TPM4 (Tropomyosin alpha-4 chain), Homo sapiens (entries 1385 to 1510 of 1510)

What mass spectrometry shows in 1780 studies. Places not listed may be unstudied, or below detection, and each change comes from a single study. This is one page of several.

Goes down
- large cell neuroendocrine carcinoma vs adenocarcinoma [early-stage non-small cell lung cancer tumours]: 1.6× (n=10)
- PMA vs untreated [human MO3.13 oligodendroglial cell line]: 2.9× (n=3)
- differentiation time point 10 vs time point 1 [human iPSC-derived patterned motor neurons]: 2.8× (n=2)
- IGF1 supplementation vs none, day 3 of differentiation [primary human myotubes differentiated in culture from skeletal muscle myoblasts in serum-free medium]: 1.7× (n=4)
- IGF1 supplementation vs none, day 5 of differentiation [primary human myotubes differentiated in culture from skeletal muscle myoblasts in serum-free medium]: 1.5× (n=4)
- day 10 vs day 1 of differentiation, without IGF1 [primary human myotubes differentiated in culture from skeletal muscle myoblasts in serum-free medium]: 1.5× (n=4)
- day 10 vs day 1 of differentiation, with IGF1 [primary human myotubes differentiated in culture from skeletal muscle myoblasts in serum-free medium]: 1.5× (n=4)
- ALKAL2 with lorlatinib vs ALKAL2 alone, 24 h [human NB1 neuroblastoma cells]: 1.3× (n=2)
- amyotrophic lateral sclerosis vs control [post-mortem olfactory bulb of human adults]: 1.6× (n=8)
- day 59 duct-like organoids vs day 13 pancreatic progenitors [pancreatic cells differentiated in vitro from human embryonic stem cell line HUES8]: 1.4× (n=3)
- 500 nM brequinar (7 days) vs DMSO [human PaTu-8902 pancreatic cancer cells]: 1.4× (n=3)
- 5 uM brequinar (7 days) vs DMSO [human PaTu-8902 pancreatic cancer cells]: 1.4× (n=3)
- day 8 vs day 0 of neuronal induction, 3D culture [human ReNcell neural stem cells differentiated into neurons]: 1.6× (n=2)
- day 18 vs day 0 of neuronal induction, 3D culture [human ReNcell neural stem cells differentiated into neurons]: 2.5× (n=2)
- palbociclib alone (enlarged) vs palbociclib plus Torin1 for 6 days [human RPE1 cells arrested in G1 with palbociclib]: 1.6× (n=3)
- enlarged cells vs contact-inhibited cells, both in palbociclib for 6 days [human RPE1 cells arrested in G1 with palbociclib]: 1.4× (n=3)
- rosiglitazone vs DMSO (8 days) [in vitro differentiated human SGBS adipocytes]: 4.5× (n=3)
- differentiated vs undifferentiated, wild type [human SH-SY5Y neuroblastoma cells]: 1.9× (n=3)
- 2 days after wounding vs 1 day after wounding [full-thickness skin biopsies from leg wounds of healthy older adults]: 1.5× (n=14)
- TNF plus cycloheximide (24 h) vs before treatment [culture supernatant of human THP-1 cells]: 1.6× (n=4)
- 2% DMSO vs N2B27 medium without DMSO [human naive pluripotent stem cells differentiated in 2D culture toward trophectoderm]: 1.9×
- stage T1 grade 2-3 vs stage Ta grade 1 tumours [urothelial bladder cancer tissue from patients]: 1.5× (n=6)
- TA shRNA knockdown vs wild type (10 days) [human WaGa Merkel cell carcinoma cells]: 2× (n=3)

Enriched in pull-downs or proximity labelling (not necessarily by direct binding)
- FLAG-PLIN5(Δ461-463) pull-down vs FLAG-β-Gal pull-down [anti-FLAG pull-downs from human AC16 cardiomyocytes]: 2.1× (n=3)
- StcE E447D pull-down vs unenriched lysate [StcE E447D mucin pull-downs from human Capan-2 pancreatic cancer cell lysate vs human Capan-2 pancreatic cancer cell lysate]: 15× (n=3)
- 45S rRNA FISH+ labeling vs control [streptavidin pull-downs of biotinylated proteins from fixed human cultured cells]: quantified only in 45S rRNA FISH+ (n=3)
- PP1alpha pull-down vs GFP alone [Strep-Tactin pull-downs from human HEK293 Flp-In T-REx cells stably expressing Strep-HA tagged bait proteins]: 2.5× (n=3)
- GFP-METTL9 pull-down vs GFP alone [GFP-Trap pull-downs from human HEK-293 T-REx Flp-In cells]: 3.6× (n=3)
- hydroxylamine-treated (S-palmitoylated protein enrichment) vs no hydroxylamine control [acyl-biotin exchange streptavidin pull-downs from human HEK293 cells]: 6.5× (n=4)
- APEX2-HspB2 with equimolar HspB3 vs APEX2-NLS control [streptavidin pull-downs of biotinylated proteins from human HEK293T cells]: 2.3× (n=2)
- FLAG-YARS1 pull-down vs FLAG tag alone [anti-FLAG pull-downs from human HEK293T cells transfected with FLAG-tagged YARS1 vs anti-FLAG pull-downs from human HEK293T cells transfected with FLAG tag only]: 4.4× (n=3)
- anti-GFP vs anti-IgG pull-down, cells expressing GFP [immunoprecipitates from human HEK293T cells]: 3.1× (n=3)
- FLAG-GAPDH pull-down vs FLAG-GFP alone, both with conjugation-defective ISG15-AA [anti-FLAG pull-downs from human HEK293T cells co-expressing the ISG15 conjugation enzymes E1, E2 and E3]: 2.9× (n=3)
- anti-G9a pull-down vs control IgG pull-down [immunoprecipitates from human induced pluripotent stem cells]: 6.1× (n=3, technical repeats)
- CDK5RAP2 pull-down vs no-antibody control, both nocodazole-treated [centrosome-bait immunoprecipitates from iPSC-derived human neural stem cells (day 15)]: quantified only in CDK5RAP2 nocodazole (n=4)
- StcE E447D pull-down vs unenriched lysate [StcE E447D mucin pull-downs from human K562 leukemia cell lysate vs human K562 leukemia cell lysate]: 31× (n=3)
- His6-Max pull-down vs His6-GFP control pull-down [His6-tagged bait pull-downs on m-IMAC columns from human MCF-7 cell lysate]: 3.3× (n=3, technical repeats)
- IFNAR2-TurboID vs Lyn11-GFP-TurboID, no IFN-α2 [streptavidin pull-downs of biotinylated proteins from human MRC-5/hTERT lung fibroblasts expressing TurboID fusions]: quantified only in IFNAR2 0 min (n=3)
- IFNAR2-TurboID vs Lyn11-GFP-TurboID, both with IFN-α2 for 60 min [streptavidin pull-downs of biotinylated proteins from human MRC-5/hTERT lung fibroblasts expressing TurboID fusions]: quantified only in IFNAR2 60 min (n=3)
- MFN2 pull-down vs IgG control pull-down, in wild-type cells [anti-MFN2 immunoprecipitations from human MShef11 embryonic stem cells vs anti-IgG control immunoprecipitations from human MShef11 embryonic stem cells]: 7× (n=3)
- StcE E447D pull-down vs unenriched lysate [StcE E447D mucin pull-downs from human OVCAR-3 ovarian cancer cell lysate vs human OVCAR-3 ovarian cancer cell lysate]: 95× (n=3)
- TurboID-TRIM52 pull-down vs TurboID-EGFP pull-down, both untreated [streptavidin pull-downs of biotinylated proteins from human RKO cells expressing TurboID-TRIM52 vs streptavidin pull-downs of biotinylated proteins from human RKO cells expressing TurboID-EGFP]: 2.1× (n=3)
- StcE E447D pull-down vs unenriched lysate [StcE E447D mucin pull-downs from human SK-BR-3 breast cancer cell lysate vs human SK-BR-3 breast cancer cell lysate]: 32× (n=3)
- surface-biotinylated capture vs control capture, normoxia [streptavidin pull-downs from human U87MG glioma cells]: 8.2× (n=3)
- surface-biotinylated capture vs control capture, hypoxia [streptavidin pull-downs from human U87MG glioma cells]: quantified only in Surface hypoxia (n=3)
- endocytosed biotinylated capture vs control capture, normoxia [streptavidin pull-downs from human U87MG glioma cells]: 3.7× (n=3)
- FRS2-APEX2 pull-down vs FRS2-mNeonGreen no-APEX control, in serum-free medium [streptavidin pull-downs of biotin-phenol-labeled proteins from human UW228 medulloblastoma cells expressing FRS2 fusions]: 5.5× (n=3)

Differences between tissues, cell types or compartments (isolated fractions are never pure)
- embryonal carcinoma cells vs foreskin fibroblasts [Homo sapiens]: 5.1× lower (n=3)
- interfascicular matrix vs fascicles, old Achilles tendon [Homo sapiens Achilles tendon]: quantified only in AT IFM old (n=4)
- primary adipocytes vs stromal vascular fraction [Homo sapiens]: 6.9× lower (n=7)
- anion exchange early peak vs protein extract [guanidine-HCl extracts of thoracic aortic aneurysm tissue from patients]: 20× higher (n=3)
- anion exchange late peak vs early peak [guanidine-HCl extracts of thoracic aortic aneurysm tissue from patients]: 12× lower (n=3)
- heparin cation exchange peak vs protein extract [guanidine-HCl extracts of thoracic aortic aneurysm tissue from patients]: 160× lower (n=4)
- density fraction 8 vs fraction 1 [extracellular vesicles isolated by density gradient from postmortem brain tissue of individuals with Alzheimer's disease]: 1.9× lower (n=5)
- CAF secretome vs colorectal cancer cell secretome [Homo sapiens culture medium]: 2.1× higher (n=9)
- cancer-associated fibroblasts vs cancer cell lines [Homo sapiens]: 6.1× higher (n=3)
- P2 subpopulation vs unfractionated bulk sEVs [Homo sapiens cardiac progenitor cells extracellular vesicles]: 2.8× lower (n=4)
- P1 vs P2 subpopulation [small extracellular vesicles from human cardiac progenitor cell cultures, SEC-separated]: 3.3× higher (n=4)
- P3 vs P2 subpopulation [small extracellular vesicles from human cardiac progenitor cell cultures, SEC-separated]: 2.4× higher (n=4)
- nucleus vs cytosol, resting cells [Homo sapiens CD4+ T cells]: 2.6× lower (n=3)
- membrane/organelle fraction vs cytosol, resting cells [Homo sapiens CD4+ T cells]: 2.5× lower (n=3)
- artery vs adjacent parenchyma, non-demented control [Homo sapiens]: 2.8× higher (n=4)
- isolated cerebral vessels vs bulk cortical tissue [cortical brain tissue of healthy adult humans]: 15× higher (n=4)
- cortical plate vs ventricular zone [microdissected layers of human developing neocortex]: 2.2× lower (n=4, technical repeats)
- nucleus vs cytoplasm in mock-infected cells [Homo sapiens cultured cells]: 5.5× lower (n=4)
- cultured fibroblasts vs cultured keratinocytes [Homo sapiens]: 2.6× higher (n=5)
- exomeres vs extracellular vesicle pellet, 2D culture [conditioned medium of human DiFi colorectal cancer cells]: 3.4× higher (n=3)
- supermeres vs extracellular vesicle pellet, 2D culture [conditioned medium of human DiFi colorectal cancer cells]: 13× higher (n=3)
- supermeres vs extracellular vesicle pellet, 3D culture [conditioned medium of human DiFi colorectal cancer cells]: 4.2× higher (n=3)
- embryonic stem cells vs foreskin fibroblasts [Homo sapiens]: 4.1× lower (n=3)
- FOXJ1-positive vs FOXJ1-negative epithelium [laser-microdissected epithelial cells from human fallopian tube lesions and high-grade serous carcinoma]: 1.8× lower (n=25)
- fibroblasts vs embryonic stem cells [Homo sapiens]: 1.8× higher (n=3)
- fibroblastic focus vs adjacent alveoli [Homo sapiens]: 1.9× higher (n=6)
- fibroblastic foci vs IPF alveoli [laser-capture microdissected formalin-fixed lung tissue from humans]: 2.2× higher (n=12)
- fibroblasts vs iPSCs [Homo sapiens]: 3.1× higher (n=3)
- foreskin fibroblasts vs H9 embryonic stem cells [Homo sapiens]: 2.4× higher (n=3)
- foreskin fibroblasts vs HS980 embryonic stem cells [Homo sapiens]: 2.2× higher (n=3)
- tumor cell regions vs cancer-associated fibroblast regions [Homo sapiens]: 3× lower (n=3)
- immortalized HCMEC/D3 cells vs primary HBMVEC [Homo sapiens]: 1.6× lower (n=3)
- HCT116 vs HCT15 cells, both with BSA vehicle [Homo sapiens]: 1.7× lower (n=6)
- microsomes vs cell lysate [human HEK293T cells expressing cleavable epitope-tagged REEP5]: 1.4× higher (n=3)
- hepatic stellate cells vs hepatocytes [Homo sapiens]: 240× higher (n=3)
- HepG2 cells vs PH5CH hepatocytes [Homo sapiens]: 4.9× lower (n=3)
- HT-29 cells vs iPSCs [Homo sapiens]: 1.6× lower (n=3)
- Huh-7 Lunet hepatoma cells vs HEK293 cells [Homo sapiens]: 2.7× higher (n=4)
- hiPS cells vs HEK293 cells, both carrying inducible KRAB-dCas9 [Homo sapiens]: 3.5× higher (n=3)
- neurites vs somata, wild-type ZNF804A [Homo sapiens iPSC-derived cortical neurons]: 2.2× higher (n=5)
- KURAMOCHI vs OVSAHO cells [Homo sapiens]: 2× higher (n=6)
- KURAMOCHI vs NIHOVCAR3 cells [Homo sapiens]: 3.8× higher (n=6)
- KURAMOCHI vs CAOV3 cells [Homo sapiens]: 2.8× higher (n=6)
- liver sinusoidal endothelial cells vs hepatocytes [Homo sapiens]: 64× higher (n=3)
- low-density vs normal-density neutrophils, both from G-CSF-treated donors [Homo sapiens]: 2.6× lower (n=6)
- blood vessels vs alveoli [laser-microdissected formalin-fixed paraffin-embedded lung sections from people with idiopathic pulmonary fibrosis]: 2.1× higher (n=3)
- MCF-7 vs HEK293 cells [Homo sapiens]: 2.9× higher (n=3)
- MoVes vs small EVs [extracellular vesicles from human MDA-MB-231 breast cancer cells]: 6.3× higher (n=3)
- extracellular vesicle fraction vs soluble factor fraction [serum-free conditioned medium of human MRC5 lung fibroblasts]: 5× lower (n=5)
- nucleus vs whole cell input [human neural stem cells]: 2× lower (n=4)
- nucleus vs cytosol [human neural stem cells]: 1.8× lower (n=4)
- hSYN1::dTomato+ neurons vs SOX2::EGFP+ progenitors at day 40 [Homo sapiens]: 1.6× lower (n=3)
- hSYN1::dTomato+ neurons vs SOX2::EGFP+ progenitors at day 60 [Homo sapiens]: 1.4× lower (n=3)
- stroma vs tumor epithelium [Homo sapiens]: 2.6× higher (n=15)
- regulatory T cells vs conventional CD4+ T cells [Homo sapiens]: 1.8× higher (n=3)
- fast-twitch vs slow-twitch fibers, before training [Homo sapiens skeletal muscle fibers]: 28× lower (n=5)
- skull vs pelvis [Homo sapiens]: 2.5× higher (n=15)
- tumor cell compartment vs stroma compartment, primary tumor [Homo sapiens]: 3.1× lower (n=12)
- spinal cord vs cerebral cortex [formalin-fixed paraffin-embedded mid-gestation human fetal brain tissue (14-16 gestational weeks)]: 1.5× higher (n=6)
- large extracellular vesicles vs cell lysate [human SW480 colorectal cancer cells]: 2.1× higher (n=3)
- small extracellular vesicles vs cell lysate [human SW620 colorectal cancer cells]: 2.8× higher (n=3)
- large extracellular vesicles vs cell lysate [human SW620 colorectal cancer cells]: 4.3× higher (n=3)
- small membrane-bound remnants vs cell lysate [human SW620 colorectal cancer cells]: 2.3× higher (n=3)
- fibroblast-like synoviocytes vs mesenchymal stromal cells [Homo sapiens]: 2.3× lower (n=5)
- extruded nanovesicles vs whole cell lysate [Homo sapiens trophectoderm stem cells]: 16× lower (n=5)
- extracellular vesicles vs whole cell lysate [Homo sapiens trophectoderm stem cells]: 4.1× lower (n=6)

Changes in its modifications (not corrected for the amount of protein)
- K11 ubiquitylation (GlyGly on lysine) (P67936): atrial fibrillation vs sinus rhythm [left atrial appendage tissue of patients undergoing cardiac valve surgery]: 1.6× lower (n=3)
- K169 ubiquitylation (GlyGly on lysine) (P67936): atrial fibrillation vs sinus rhythm [left atrial appendage tissue of patients undergoing cardiac valve surgery]: 1.6× higher (n=3)
- S170 phosphorylation (P67936): CT45 siRNA vs control siRNA, untreated [human 59M ovarian cancer cells]: 1.9× lower (n=4)
- S179 phosphorylation (P67936): SCF (30 min) vs untreated [human skin-derived mast cells cultured from skin]: 2.1× lower (n=3)
- S179 phosphorylation (P67936): SCF (30 min) vs untreated [human skin-derived mast cells cultured from foreskin tissue]: 2.1× lower (n=3)
- S6 phosphorylation (P67936): okadaic acid vs untreated [human retinal pigment epithelial cells]: 6.3× higher (n=3)
- S6 phosphorylation (P67936): DYRK1A(WT)-SFB overexpression vs parental [human RPE-1 retinal pigment epithelial cells]: 1.4× lower (n=4)
- S6 phosphorylation (P67936): kinase-dead DYRK1A(K188R)-SFB vs wild-type DYRK1A-SFB overexpression [human RPE-1 retinal pigment epithelial cells]: 1.3× higher (n=4)
- S6 phosphorylation (P67936): LB-100 (4 µM, 12 h) vs untreated [human SW-480 colorectal adenocarcinoma cells]: 1.5× higher (n=4)
- T241 phosphorylation (P67936): okadaic acid vs untreated [human retinal pigment epithelial cells]: 1.6× higher (n=3)
- Y126 tyrosine phosphorylation (P67936): 3-IB-PP1 (15 min) vs DMSO [human TMD8 B-cell lymphoma cells expressing analog-sensitive CSK-T266G]: 1.7× lower (n=2)
- Y126 tyrosine phosphorylation (P67936): 3-IB-PP1 (120 min) vs DMSO [human TMD8 B-cell lymphoma cells expressing analog-sensitive CSK-T266G]: 2.5× lower (n=2)
- Y126 tyrosine phosphorylation (P67936): CSK inhibitor (120 min) vs DMSO [human TMD8 B-cell lymphoma cells]: 3.5× lower (n=3)